**N-acetylgalactosamine-specific phosphotransferase enzyme IIB component 1 (agaB), Escherichia coli**

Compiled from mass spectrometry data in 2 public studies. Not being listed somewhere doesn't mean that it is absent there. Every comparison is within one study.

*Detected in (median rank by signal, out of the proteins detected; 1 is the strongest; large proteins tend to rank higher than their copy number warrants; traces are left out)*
* cultured cells  no. 1600 of 2300 (1 study)

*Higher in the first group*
* Escherichia coli ATCC 25922 grown to early stationary phase in Mueller-Hinton broth | nitroxoline-resistant mutant M7 vs wild type | 1.9x (n=4)
* soluble fraction of E. coli delta metC cells grown in minimal medium to stationary phase | Resc4 expression vs natural metC expression | quantified only in Resc4 soluble (n=3)

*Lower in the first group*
* Escherichia coli ATCC 25922 grown to early stationary phase in Mueller-Hinton broth | nitroxoline-resistant mutant M1 vs wild type | 1.8x (n=4)